Title: MAN2C1 – alpha-mannosidase, Sus scrofa

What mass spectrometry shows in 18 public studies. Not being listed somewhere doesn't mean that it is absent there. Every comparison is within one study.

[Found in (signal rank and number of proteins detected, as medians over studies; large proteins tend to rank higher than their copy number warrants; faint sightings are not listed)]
• sperm  #320 of 1700 (1 study)
• sperm  #400 of 1500 (2 studies, 390 to 410)
• pituitary gland  #970 of 6400 (1 study)
• pancreas  #1500 of 6500 (2 studies, 1300 to 1700)
• oocytes  #820 of 1700 (1 study)
• liver  #1700 of 5600 (1 study)
• artery  #1100 of 2100 (1 study)
• kidney  #1400 of 3300 (1 study)
• stomach pylorus  #1400 of 3000 (1 study)
• endometrium  #1900 of 5100 (1 study)
• lung  #1900 of 4600 (1 study)
• jejunum  #2000 of 3500 (1 study)
• lung  #3000 of 6100 (1 study)
• cerebral cortex  #2700 of 4600 (1 study)
• caudate nucleus  #2900 of 5100 (1 study)
• pancreatic ductal organoids  #3800 of 8300 (1 study)
• longissimus dorsi muscle  #3200 of 5100 (1 study)

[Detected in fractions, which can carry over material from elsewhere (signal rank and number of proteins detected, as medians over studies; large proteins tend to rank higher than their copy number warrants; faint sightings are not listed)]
• seminal plasma, extracellular vesicles  #340 of 1800 (1 study)